Homo sapiens REEP4 (Receptor expression-enhancing protein 4) (entries 1 to 173 of 347)

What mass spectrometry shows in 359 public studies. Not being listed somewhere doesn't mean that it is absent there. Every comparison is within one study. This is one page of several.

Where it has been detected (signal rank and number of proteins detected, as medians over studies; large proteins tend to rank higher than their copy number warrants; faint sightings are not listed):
• oral squamous cell carcinoma; rank 460 of 4600 (1 study)
• esophageal epithelium; rank 430 of 2500 (1 study)
• colorectal cancer organoids; rank 1500 of 6400 (1 study)
• 2-cell embryo; rank 1500 of 6100 (1 study)
• head and neck squamous cell carcinoma tumor; rank 2100 of 9200 (1 study)
• germinal vesicle oocytes; rank 1800 of 6000 (1 study)
• PEO1 cells; rank 1900 of 6300 (1 study)
• Ewing sarcoma cells; rank 2100 of 7300 (1 study)
• OV231 cells; rank 2200 of 7200 (1 study)
• skeletal muscle fibers; rank 1500 of 3200 (1 study)
• pelvis bone marrow; rank 2300 of 5500 (1 study)
• NUGC-4 cells; rank 1500 of 2300 (1 study)
• KM12SM cells; rank 2600 of 6700 (1 study)
• skin organoid epidermis; rank 2600 of 7100 (1 study)
• OVCAR-3 cells; rank 3000 of 8700 (2 studies, 2000 to 4100)
• Ishikawa cells; rank 2100 of 3900 (1 study)
• induced neurons; rank 2700 of 6700 (2 studies, 1800 to 3700)
• LNCaP AI cells; rank 2800 of 6700 (1 study)
• A549 cells (Homo sapiens with Influenza A virus); rank 3200 of 8600 (3 studies, 2900 to 4000)
• Ramos cells; rank 2800 of 6600 (3 studies, 2300 to 4600)
• HL-60 cells; rank 2600 of 5700 (1 study)
• glioma stem cells; rank 3200 of 8500 (2 studies, 2500 to 3900)
• LX-2 cells; rank 3000 of 7300 (2 studies, 2400 to 3600)
• OV81.2 cells; rank 3000 of 7200 (1 study)
• gastric cancer cell lines; rank 3200 of 7500 (1 study)
• MV4-11 cells; rank 3000 of 6700 (5 studies, 2200 to 4500)
• MOLM-13 cells; rank 3200 of 7600 (2 studies, 3000 to 3500)
• hESC-derived organoids; rank 3200 of 7200 (1 study)
• LS1034 cells; rank 3300 of 7900 (1 study)
• DLD-1 cells; rank 3300 of 7800 (4 studies, 2700 to 4600)
• RPE-1 cells; rank 2500 of 4600 (1 study)
• A549-ACE2 cells (Homo sapiens with Severe acute respiratory syndrome coronavirus 2); rank 2900 of 5700 (3 studies, 2600 to 3500)
• A1847 cells; rank 2500 of 4400 (1 study)
• MDA-MB-468 cells; rank 3600 of 8800 (2 studies, 3300 to 3900)
• induced hepatocytes; rank 2900 of 5900 (1 study)
• HFFF-TERT fibroblasts (Homo sapiens with Human betaherpesvirus 5); rank 3400 of 7800 (1 study)
• HEK293 Flp-In cells; rank 3500 of 8400 (1 study)
• vertebra bone marrow; rank 2800 of 5400 (1 study)
• A549-ACE2 cells (Homo sapiens with Severe acute respiratory syndrome-related coronavirus); rank 2900 of 5700 (1 study)
• A673 cells; rank 3100 of 6300 (1 study)
• LS180 cells; rank 4100 of 11000 (1 study)
• SK-MEL-239 cells; rank 2700 of 4700 (1 study)
• OCI-AML2 cells; rank 2900 of 5200 (2 studies, 2700 to 3000)
• A549-ACE2 cells; rank 3000 of 5700 (3 studies, 2500 to 3400)
• Caco-2 cells; rank 3000 of 5800 (2 studies, 2900 to 3100)
• KM12C cells; rank 3300 of 6800 (1 study)
• GAMG cells; rank 3300 of 7000 (2 studies, 2700 to 4000)
• T-REx-293 cells; rank 3400 of 7100 (2 studies, 2500 to 4200)
• U937 cells; rank 2900 of 5400 (4 studies, 1800 to 4200)
• synovial membrane; rank 3300 of 7000 (1 study)
• SKOV3-IP1 cells; rank 3200 of 6300 (1 study)
• A549 cells; rank 3400 of 7200 (19 studies, middle half 3100 to 4100)
• ovarian tumor; rank 3500 of 7300 (1 study)
• MEL202 R625G-DEG cells; rank 3600 of 7900 (1 study)
• monocytes; rank 2500 of 3900 (1 study)
• Calu-3 cells (Homo sapiens with Severe acute respiratory syndrome coronavirus 2); rank 3500 of 7400 (3 studies, 2900 to 5100)
• KCNR cells; rank 3800 of 8700 (1 study)
• cultured cancer cells; rank 3800 of 8300 (1 study)
• mesenchymal stem cells; rank 3300 of 6300 (1 study)
• LM2 cells; rank 3500 of 7100 (1 study)
• limbal epithelial stem cells; rank 2700 of 4100 (1 study)
• AC16 cells (Homo sapiens with Severe acute respiratory syndrome coronavirus 2); rank 2800 of 4400 (1 study)
• HCT-15 cells; rank 3100 of 5400 (1 study)
• Caco-2 cells (Homo sapiens with Severe acute respiratory syndrome coronavirus 2); rank 3300 of 6300 (2 studies, 3000 to 3700)
• HEK293 cells; rank 3500 of 7100 (28 studies, middle half 2900 to 4600)
• HT-1080 cells; rank 3900 of 8500 (2 studies, 3500 to 4200)
• OCI-AML5 cells; rank 3200 of 5900 (1 study)
• SU.86.86 cells; rank 3700 of 7900 (1 study)
• fibroblasts (Homo sapiens with Human betaherpesvirus 5); rank 3500 of 6900 (1 study)
• MDA-MB-231 cells; rank 3300 of 6200 (9 studies, middle half 2600 to 3700)
• KG-1a cells; rank 3300 of 6000 (1 study)
• cardiac fibroblasts; rank 2700 of 3900 (1 study)
• 22Rv1 cells; rank 3500 of 6700 (3 studies, 3000 to 3500)
• skin-derived mast cells; rank 2700 of 4100 (1 study)
• PSN1 cells; rank 4100 of 8900 (1 study)
• HEK293T cells; rank 3500 of 6700 (18 studies, middle half 2900 to 4300)
• valve interstitial cells; rank 3800 of 7600 (1 study)
• HFF-1 cells (Homo sapiens with Human betaherpesvirus 5); rank 3100 of 5100 (1 study)
• HAP1 cells; rank 3700 of 7100 (9 studies, middle half 3500 to 4000)
• HT-29 cells; rank 4000 of 8300 (4 studies, 3600 to 4500)
• glioblastoma cells; rank 3600 of 6900 (2 studies, 2500 to 4700)
• HEL92.1.7 cells; rank 3300 of 5800 (1 study)
• ML-2 cells; rank 3300 of 5800 (1 study)
• NB1 cells; rank 4000 of 8300 (2 studies, 3900 to 4100)
• MCF7 cells; rank 3800 of 7500 (10 studies, middle half 2800 to 4400)
• NCI-H2030 cells; rank 3300 of 5600 (2 studies, 2700 to 3800)
• Mast97 cells; rank 4100 of 8700 (1 study)
• Huh7 cells (Homo sapiens with MERS coronavirus); rank 3600 of 6900 (1 study)
• HUVEC-CS cells; rank 3400 of 5900 (1 study)
• SW480 cells; rank 3800 of 7400 (6 studies, 3000 to 4000)
• Calu-3 cells; rank 3800 of 7400 (2 studies, 2700 to 4900)
• OCI-AML3 cells; rank 3200 of 5200 (2 studies, 2800 to 3600)
• giant cell tumor of bone cells; rank 3700 of 7000 (1 study)
• N/TERT keratinocytes; rank 3000 of 4700 (1 study)
• SK-MEL-2 cells; rank 3600 of 6600 (1 study)
• A549 cells (Homo sapiens with Influenza B virus); rank 3300 of 5300 (1 study)
• SW620 cells; rank 3800 of 7200 (2 studies, 3400 to 4200)
• LNCaP cells; rank 3600 of 6500 (2 studies, 2900 to 4400)
• UM-UC-3 cells; rank 3200 of 5200 (1 study)
• MAST109 cells; rank 4200 of 8700 (1 study)
• MCF10A cells; rank 3800 of 7300 (4 studies, 3200 to 4400)
• GP2d cells; rank 3500 of 6200 (1 study)
• MIA PaCa-2 cells; rank 3500 of 6100 (5 studies, 3400 to 4200)
• H1299 cells; rank 3900 of 7500 (2 studies, 3700 to 4100)
• OPM-2 cells; rank 4100 of 8100 (1 study)
• Hs 578T cells; rank 3400 of 5800 (1 study)
• bone marrow mesenchymal stromal cells; rank 3400 of 5800 (1 study)
• SIG-M5 cells; rank 3500 of 5800 (1 study)
• CD4+ T cells; rank 4000 of 7700 (2 studies, 3300 to 4700)
• RS4;11 cells; rank 3500 of 5800 (1 study)
• EOL-1 cells; rank 3500 of 5900 (1 study)
• urothelial cells; rank 4000 of 7500 (1 study)
• OE33 cells; rank 3400 of 5500 (1 study)
• HEK293A cells; rank 3000 of 4400 (1 study)
• UT-7 cells; rank 3500 of 5900 (1 study)
• mesangial cells; rank 3800 of 6800 (1 study)
• monocyte-derived macrophages; rank 3500 of 5700 (4 studies, 2200 to 4500)
• blastocyst; rank 3500 of 5800 (1 study)
• PLB-985 cells; rank 3600 of 5900 (1 study)
• SH-SY5Y cells; rank 4300 of 8600 (8 studies, middle half 3700 to 4700)
• HCT116 cells; rank 3900 of 7000 (12 studies, middle half 3400 to 4000)
• KM12L4a cells; rank 3500 of 5600 (1 study)
• esophagus; rank 3200 of 4600 (2 studies, 2400 to 4000)
• neutrophils; rank 3300 of 5000 (1 study)
• NB4 cells; rank 3600 of 6000 (1 study)
• EBC-1 cells; rank 4000 of 7100 (1 study)
• HPNE cells; rank 3300 of 4900 (1 study)
• urothelial cells (Homo sapiens with BK polyomavirus); rank 4100 of 7500 (1 study)
• Jurkat cells; rank 4200 of 7900 (4 studies, 3300 to 5400)
• RKO cells; rank 4000 of 7000 (5 studies, 3300 to 4400)
• bone marrow mesenchymal stem cells; rank 4000 of 7100 (1 study)
• bladder cancer cell lines; rank 3300 of 4900 (1 study)
• HFFF-TERT fibroblasts (Homo sapiens with Vaccinia virus); rank 4000 of 6900 (2 studies, 3700 to 4200)
• cancer cell lines; rank 4100 of 7300 (1 study)
• WM239A cells; rank 4100 of 7200 (1 study)
• placenta barrier model; rank 4000 of 7000 (1 study)
• synovial fibroblasts; rank 3700 of 6000 (1 study)
• HaCaT cells; rank 4600 of 9000 (2 studies, 4500 to 4600)
• KYSE-270 cells; rank 4400 of 8300 (1 study)
• SK-N-BE(2) cells (Homo sapiens with Human alphaherpesvirus 3); rank 3600 of 5600 (1 study)
• LPS141 cells; rank 3900 of 6600 (1 study)
• induced pluripotent stem cells; rank 4300 of 7900 (8 studies, middle half 3100 to 5100)
• pancreatic cancer cells; rank 4100 of 7000 (2 studies, 3800 to 4300)
• ME-1 cells; rank 3700 of 5800 (1 study)
• Huh7 cells; rank 4200 of 7600 (7 studies, 2100 to 5100)
• K562 cells; rank 4000 of 6900 (11 studies, middle half 3300 to 4600)
• SK-MEL-147 cells; rank 4400 of 8000 (1 study)
• SUM159PT cells; rank 3900 of 6400 (2 studies, 3100 to 4700)
• HFFF-TERT fibroblasts; rank 4100 of 6900 (2 studies, 3800 to 4400)
• COR-L24 cells; rank 4500 of 8500 (1 study)
• MM.1S cells; rank 3700 of 5600 (4 studies, 1500 to 5600)
• QBI-293 cells; rank 4100 of 7000 (1 study)
• lung; rank 4900 of 9800 (2 studies)
• BT-20 cells; rank 4400 of 8100 (1 study)
• lymphoma cell lines; rank 4700 of 9100 (1 study)
• AGS cells; rank 4000 of 6500 (2 studies, 2700 to 5300)
• SET-2 cells; rank 3800 of 5900 (1 study)
• bronchial epithelial cells (Homo sapiens with Severe acute respiratory syndrome-related coronavirus); rank 3600 of 5400 (1 study)
• KM12 cells; rank 4100 of 6700 (1 study)
• AsPC-1 cells; rank 4100 of 6700 (1 study)
• 293T cells; rank 4300 of 7600 (1 study)
• PL-21 cells; rank 3800 of 5700 (1 study)
• BT-549 cells; rank 4300 of 7500 (1 study)
• Huh7 cells (Homo sapiens with Severe acute respiratory syndrome coronavirus 2); rank 4400 of 7600 (1 study)
• iPSC-derived dopaminergic neurons; rank 4700 of 8800 (1 study)
• MCF7 and T47D cells; rank 4300 of 7400 (1 study)
• pancreatic tumor; rank 4400 of 7600 (1 study)
• NCI-H1975 cells; rank 4500 of 7900 (1 study)
• fibroblasts; rank 4400 of 7500 (2 studies, 3800 to 5000)
• N/TERT-1 keratinocytes; rank 4200 of 6900 (1 study)
• HepG2 cells; rank 4600 of 8200 (9 studies, middle half 3800 to 5100)
• 293T cells (Homo sapiens with Severe acute respiratory syndrome coronavirus 2); rank 4400 of 7600 (1 study)
• trophectoderm-like cells; rank 4700 of 8600 (1 study)